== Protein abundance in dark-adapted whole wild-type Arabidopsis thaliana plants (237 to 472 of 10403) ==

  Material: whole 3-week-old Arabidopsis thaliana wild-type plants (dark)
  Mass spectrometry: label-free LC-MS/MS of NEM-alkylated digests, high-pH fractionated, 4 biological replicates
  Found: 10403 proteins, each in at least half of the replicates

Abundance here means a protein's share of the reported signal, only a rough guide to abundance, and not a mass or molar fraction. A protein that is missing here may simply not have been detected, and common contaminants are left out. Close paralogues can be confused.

Transcription factor KUA1 (KUA1): 0.083%; Glyceraldehyde-3-phosphate dehydrogenase GAPA1, chloroplastic (GAPA1): 0.083%; Fructose-bisphosphate aldolase 8, cytosolic (FBA8): 0.082%; Protein MET1, chloroplastic (MET1): 0.082%; Cytochrome b6-f complex subunit 4 (petD): 0.081%; FAM10 family protein At4g22670 (At4g22670): 0.081%; Triosephosphate isomerase, chloroplastic (TIM): 0.08%; Protein YCF54, chloroplastic (YCF54): 0.08%; Large ribosomal subunit protein eL36x (RPL36C): 0.079%; AT5g14910/F2G14_30 (At5g14910): 0.079%; Peroxiredoxin-2F, mitochondrial (PRXIIF): 0.079%.
Dirigent protein 20 (DIR20): 0.079%; Large ribosomal subunit protein eL13x (RPL13D): 0.079%; High mobility group B protein 3 (HMGB3): 0.078%; Bifunctional riboflavin biosynthesis protein RIBA 1, chloroplastic (RIBA1): 0.078%; Superoxide dismutase [Mn] 1, mitochondrial (MSD1): 0.077%; CBS domain-containing protein CBSX2, chloroplastic (CBSX2): 0.076%; Nascent polypeptide-associated complex subunit alpha-like protein 1 (At3g12390): 0.076%; RGG repeats nuclear RNA binding protein B (RGGB): 0.076%; ATP-dependent RNA helicase DEAH11, chloroplastic (At4g01020): 0.076%; Remorin (DBP): 0.076%; Large ribosomal subunit protein eL34z (RPL34A): 0.076%.
MLP-like protein 423 (MLP423): 0.075%; Peptidyl-prolyl cis-trans isomerase CYP38, chloroplastic (CYP38): 0.075%; Probable beta-D-xylosidase 7 (BXL7): 0.075%; Large ribosomal subunit protein uL3c (RPL3A): 0.074%; Elongation factor Tu, chloroplastic (TUFA): 0.074%; Transketolase-1, chloroplastic (TKL-1): 0.073%; Cytochrome b5 isoform E (CYTB5-E): 0.073%; Transmembrane protein (At5g58100): 0.073%; Small ribosomal subunit protein uS10y (RPS20B): 0.072%; HARMLESS TO OZONE LAYER 1 (HOL1): 0.072%; Large ribosomal subunit protein eL19x (RPL19A): 0.072%.
Malate dehydrogenase, chloroplastic (At3g47520): 0.071%; Large ribosomal subunit protein eL8y (RPL7AB): 0.071%; Uncharacterized protein At3g61260 (At3g61260): 0.071%; Protein PLASTID TRANSCRIPTIONALLY ACTIVE 16, chloroplastic (PTAC16): 0.071%; Glutathione S-transferase DHAR3, chloroplastic (DHAR3): 0.071%; Nuclear protein (AT1G16080): 0.071%; Malate dehydrogenase (PMDH2): 0.071%; Glutathione S-transferase L3 (GSTL3): 0.071%; Fasciclin-like arabinogalactan protein 8 (FLA8): 0.07%; Large ribosomal subunit protein uL5y/uL5x/uL5w (RPL11B): 0.07%; Small ribosomal subunit protein uS10c (RPS10): 0.07%.
Phosphatidylinositol 4-kinase gamma 7 (PI4KG7): 0.07%; ATP synthase small subunit 6-A, mitochondrial (ATP6): 0.069%; Small ribosomal subunit protein uS11c (rps11): 0.069%; ATP-dependent Clp protease proteolytic subunit 5, chloroplastic (CLPP5): 0.069%; Eukaryotic translation initiation factor 5B (AT1G21160): 0.068%; Calreticulin-2 (CRT2): 0.068%; Protein TIC 40, chloroplastic (TIC40): 0.067%; ATP-dependent zinc metalloprotease FTSH 2, chloroplastic (FTSH2): 0.067%; Cytochrome b-c1 complex subunit 7-1, mitochondrial (QCR7-1): 0.067%; Thioredoxin F1, chloroplastic (At3g02730): 0.066%; Large ribosomal subunit protein uL1z (RPL10AA): 0.066%.
Glutathione S-transferase F10 (GSTF10): 0.066%; Phospholipid hydroperoxide glutathione peroxidase 1, chloroplastic (GPX1): 0.066%; Peroxidase 12 (PER12): 0.066%; Small ribosomal subunit protein eS21z (RPS21B): 0.066%; ATP-dependent Clp protease ATP-binding subunit CLPT2, chloroplastic (CLPT2): 0.066%; Large ribosomal subunit protein eL6z (RPL6A): 0.065%; Small ribosomal subunit protein eS19x (RPS19C): 0.065%; Protein MRG1 (MRG1): 0.065%; 2-C-methyl-D-erythritol 2,4-cyclodiphosphate synthase, chloroplastic (ISPF): 0.065%; Peptidyl-prolyl cis-trans isomerase FKBP13, chloroplastic (FKBP13): 0.065%; 2-methyl-6-phytyl-1,4-hydroquinone methyltransferase, chloroplastic (VTE3): 0.065%.
Adenylylsulfatase HINT1 (HINT1): 0.064%; Small ribosomal subunit protein eS10x (RPS10C): 0.064%; Basic transcription factor 3 (BTF3): 0.064%; Peptide methionine sulfoxide reductase A4, chloroplastic (MSR4): 0.064%; Ferredoxin-thioredoxin reductase catalytic chain, chloroplastic (FTRC): 0.063%; V-type proton ATPase subunit E1 (VHA-E1): 0.063%; Small ribosomal subunit protein eS26x (RPS26C): 0.062%; Fructose-bisphosphate aldolase 1, chloroplastic (FBA1): 0.062%; Small ribosomal subunit protein uS9z (RPS16A): 0.062%; Homeobox-leucine zipper protein ANTHOCYANINLESS 2 (ANL2): 0.062%; Protein POST-ILLUMINATION CHLOROPHYLL FLUORESCENCE INCREASE, chloroplastic (PIFI): 0.062%.
Outer envelope pore protein 16-1, chloroplastic (OEP161): 0.062%; Inactive GDSL esterase/lipase-like protein 23 (GLL23): 0.062%; Peptide methionine sulfoxide reductase B2, chloroplastic (MSRB2): 0.061%; Large ribosomal subunit protein uL10y (RPP0B): 0.061%; 14-3-3-like protein GF14 omega (GRF2): 0.06%; Small ribosomal subunit protein uS12y (RPS23B): 0.06%; Ferredoxin-2, chloroplastic (FD2): 0.059%; Malate dehydrogenase 1, mitochondrial (At1g53240): 0.059%; Chaperonin 60 subunit alpha 1, chloroplastic (CPN60A1): 0.059%; Photosystem II reaction center Psb28 protein (PSB28): 0.059%; Large ribosomal subunit protein uL6c (RPL6): 0.059%.
Thylakoid lumenal 19 kDa protein, chloroplastic (At3g63540): 0.059%; Non-classical arabinogalactan protein 31 (AGP31): 0.058%; Large ribosomal subunit protein eL18x (RPL18C): 0.058%; Large ribosomal subunit protein uL23cz/uL23cy (rpl23-A): 0.058%; AT4g30010/F6G3_40 (At4g30010): 0.058%; Beta-glucosidase 23 (BGLU23): 0.058%; Leucine-rich repeat (LRR) family protein (At3g20820): 0.058%; Large ribosomal subunit protein bL19cy (At5g47190): 0.057%; L-ascorbate peroxidase T, chloroplastic (APXT): 0.057%; MA3 DOMAIN-CONTAINING TRANSLATION REGULATORY FACTOR 1 (MRF1): 0.057%; Peroxiredoxin-2B (PRXIIB): 0.057%.
Trafficking protein particle complex subunit-like protein (AT5G65950): 0.057%; Photosynthetic NDH subunit of lumenal location 3, chloroplastic (PNSL3): 0.057%; AT3G53990 protein (F5K20_290): 0.057%; Glycolate oxidase 2 (GLO2): 0.056%; Ferredoxin--NADP reductase, leaf isozyme 1, chloroplastic (LFNR1): 0.056%; Nucleoside diphosphate kinase III, chloroplastic/mitochondrial (NDPK3): 0.056%; Adagio protein 3 (ADO3): 0.056%; Probable NADH dehydrogenase [ubiquinone] 1 alpha subcomplex subunit 5, mitochondrial (At5g52840): 0.055%; Large ribosomal subunit protein uL13z (RPL13AA): 0.055%; 14-3-3-like protein GF14 mu (GRF9): 0.055%; Protein LHCP TRANSLOCATION DEFECT (LTD): 0.055%.
Nucleoid-associated protein At2g24020, chloroplastic (STIC2): 0.055%; Ribosomal protein L18ae/LX family protein (L18AB): 0.055%; Small ribosomal subunit protein eS1z (RPS3AA): 0.055%; Annexin D1 (ANN1): 0.055%; Pyridoxal 5'-phosphate synthase subunit PDX1.3 (PDX13): 0.054%; Stress-response A/B barrel domain-containing protein HS1 (HS1): 0.054%; Tetratricopeptide repeat (TPR)-like superfamily protein (FLU): 0.054%; Large ribosomal subunit protein uL13y (RPL13AB): 0.054%; Cyclase-like protein 3 (CYCLASE3): 0.054%; GrpE protein homolog (EMB1241): 0.054%; Nuclear transport factor 2B (NTF2B): 0.054%.
Large ribosomal subunit protein eL38z/eL38y (RPL38A): 0.053%; 14-3-3-like protein GF14 epsilon (GRF10): 0.053%; Putative chloroplast RNA binding protein (At2g35410): 0.053%; Sinapoylglucose 1 (SNG1): 0.053%; Nascent polypeptide-associated complex subunit beta (At1g73230): 0.053%; Profilin-2 (PRF2): 0.053%; Small ribosomal subunit protein eS26y (RPS26A): 0.053%; 2-Cys peroxiredoxin BAS1, chloroplastic (BAS1): 0.053%; TRAF-like family protein (At5g26290): 0.053%; Mannose-binding lectin superfamily protein (At1g60095): 0.053%; Peptide methionine sulfoxide reductase A2 (MRSA2): 0.053%.
Biotin carboxyl carrier protein of acetyl-CoA carboxylase 1, chloroplastic (BCCP1): 0.053%; Molybdenum cofactor sulfurase family protein (T19K24.17): 0.052%; Photosystem I reaction center subunit IV B, chloroplastic (PSAE2): 0.052%; Heat shock 70 kDa protein 7, chloroplastic (HSP70-7): 0.052%; 14-3-3-like protein GF14 psi (GRF3): 0.052%; ARM repeat superfamily protein (At3g62530): 0.052%; Germin-like protein subfamily 2 member 1 (GLP4): 0.052%; Monocopper oxidase-like protein SKU5 (SKU5): 0.052%; Probable plastid-lipid-associated protein 3, chloroplastic (PAP3): 0.052%; Glutathione S-transferase DHAR1, mitochondrial (DHAR1): 0.051%; Receptor like protein (At1g33590): 0.051%.
Translocon-associated protein subunit beta (MUA22.2): 0.051%; Elongation factor 1-delta 1 (At1g30230): 0.051%; Photosystem II repair protein PSB27-H1, chloroplastic (PSB27-1): 0.051%; NADH dehydrogenase [ubiquinone] flavoprotein 2, mitochondrial (At4g02580): 0.05%; Large ribosomal subunit protein eL42z/eL42y (RPL36AA): 0.05%; Small ribosomal subunit protein eS28x (RPS28C): 0.05%; Polyprotein of EF-Ts, chloroplastic (PETs): 0.05%; Probable NADH dehydrogenase [ubiquinone] 1 alpha subcomplex subunit 12 (At3g03100): 0.05%; Protein CURVATURE THYLAKOID 1B, chloroplastic (CURT1B): 0.05%; Histone H1.2 (At2g30620): 0.049%; Large ribosomal subunit protein eL32y (RPL32B): 0.049%.
Large ribosomal subunit protein uL22c (rpl22): 0.049%; Uracil phosphoribosyltransferase, chloroplastic (UPP): 0.049%; Chaperone protein ClpC1, chloroplastic (CLPC1): 0.049%; At2g44060 (LEA26): 0.049%; Probable glutathione peroxidase 2 (GPX2): 0.049%; Fructose-1,6-bisphosphatase 1, chloroplastic (CFBP1): 0.048%; Protein HHL1, chloroplastic (HHL1): 0.048%; Ferredoxin C 1, chloroplastic (FDC1): 0.048%; Copper transport protein ATX1 (ATX1): 0.048%; Chaperonin 60 subunit beta 1, chloroplastic (CPN60B1): 0.048%; Eukaryotic translation initiation factor 2 subunit beta (EIF2B): 0.048%.
Cytochrome B5 isoform D (CYTB5-D): 0.047%; Enoyl-[acyl-carrier-protein] reductase [NADH], chloroplastic (MOD1): 0.047%; Large ribosomal subunit protein uL16z (RPL10A): 0.047%; Dehydrin ERD10 (ERD10): 0.047%; Probable beta-D-xylosidase 6 (BXL6): 0.047%; Large ribosomal subunit protein uL11y (RPL12B): 0.046%; Cyanate hydratase (CYN): 0.046%; Heat shock 70 kDa protein 6, chloroplastic (HSP70-6): 0.046%; Heme oxygenase 1, chloroplastic (HO1): 0.046%; Thioredoxin H3 (TRX3): 0.046%; Acetyl-coenzyme A carboxylase carboxyl transferase subunit alpha, chloroplastic (CAC3): 0.046%.
Glutathione S-transferase F6 (GSTF6): 0.046%; Small ribosomal subunit protein eS21y (RPS21C): 0.046%; Light-harvesting complex-like protein OHP2, chloroplastic (OHP2): 0.046%; Transmembrane protein, putative (DUF1118) (AT1G74730): 0.046%; Protochlorophyllide reductase C, chloroplastic (PORC): 0.045%; Large ribosomal subunit protein eL43y (RPL37AC): 0.045%; Peptidyl-prolyl cis-trans isomerase Pin1 (PIN1): 0.045%; Nascent polypeptide-associated complex subunit alpha-like protein 3 (At5g13850): 0.045%; NAD(P)-linked oxidoreductase superfamily protein (At1g14345): 0.045%; Probable 2-oxoacid dependent dioxygenase (GSL-OH): 0.044%; Glycerate dehydrogenase HPR, peroxisomal (HPR): 0.044%.
Zinc finger/BTB domain protein (At1g33810/F14M2_5): 0.044%; Small ribosomal subunit protein bTHXc (RPS31): 0.044%; Nucleosome assembly protein 1;1 (NAP1;1): 0.044%; Protein CURVATURE THYLAKOID 1A, chloroplastic (CURT1A): 0.044%; Expressed protein (At2g21385/F3K23.12): 0.044%; Uroporphyrinogen decarboxylase 2, chloroplastic (HEME2): 0.043%; Nascent polypeptide-associated complex subunit alpha-like protein 4 (At4g10480): 0.043%; Ferredoxin--nitrite reductase, chloroplastic (NIR1): 0.043%; AT3G48140 protein (T24C20_20): 0.043%; Ubiquitin receptor RAD23d (RAD23D): 0.043%; L-ascorbate peroxidase 3 (APX3): 0.043%.
Reticulon-like protein B1 (RTNLB1): 0.043%; ATP-dependent Clp protease ATP-binding subunit CLPT1, chloroplastic (CLPT1): 0.043%; 14-3-3-like protein GF14 phi (GRF4): 0.043%; Stearoyl-[acyl-carrier-protein] 9-desaturase 7, chloroplastic (FAB2): 0.042%; Pathogenesis-related protein 1 (At2g14610): 0.042%; Large ribosomal subunit protein eL24y (RPL24B): 0.042%; Large ribosomal subunit protein uL3z (ARP1): 0.042%; Fructose-bisphosphate aldolase 5, cytosolic (FBA5): 0.042%; Protein BTR1 (BTR1): 0.042%; Small ribosomal subunit protein eS7y (RPS7B): 0.042%; Probable calcium-binding protein CML13 (CML13): 0.042%.
Lectin-like protein LEC (LEC): 0.041%; Chlorophyll a-b binding protein, chloroplastic (Lhb1B1): 0.041%; 60S acidic ribosomal protein family (P3B): 0.041%; Glutamate--glyoxylate aminotransferase 1 (GGAT1): 0.041%; Ferredoxin/thioredoxin reductase subunit A (Variable subunit) 2 (FTRA2): 0.041%; Stress-response A/B barrel domain-containing protein UP3 (UP3): 0.041%; Thylakoid lumenal 17.9 kDa protein, chloroplastic (At4g24930): 0.041%; Fes1A (FES1A): 0.041%; PsbP-like protein 1, chloroplastic (PPL1): 0.041%; Elongation factor P (EF-P) family protein (At3g08740): 0.041%; Large ribosomal subunit protein bL35c (RPL35): 0.041%.
Small ribosomal subunit protein uS2c (rps2): 0.041%; Peptidyl-prolyl cis-trans isomerase CYP18-3 (CYP18-3): 0.04%; Cytochrome P450 71B12 (CYP71B12): 0.04%; ATP-dependent Clp protease proteolytic subunit 6, chloroplastic (CLPP6): 0.04%; Cysteine synthase 1 (OASA1): 0.04%; Ankyrin repeat domain-containing protein 2B (AKR2B): 0.04%; Thylakoid lumenal 15 kDa protein 1, chloroplastic (At2g44920): 0.04%; Small ribosomal subunit protein eS26z (RPS26B): 0.04%; Probable pectin methylesterase CGR2 (CGR2): 0.04%; Uncharacterized protein At4g15545 (At4g15545): 0.04%; H/ACA ribonucleoprotein complex subunit 2-like protein (At5g08180): 0.039%.
Beta-ketoacyl-[acyl-carrier-protein] synthase III, chloroplastic (At1g62640): 0.039%; V-type proton ATPase subunit C (VHA-C): 0.038%; Small ribosomal subunit protein eS1y (RPS3AB): 0.038%; Methyl-CpG-binding domain-containing protein 10 (MBD10): 0.038%; Glycerophosphodiester phosphodiesterase GDPDL3 (GDPDL3): 0.038%.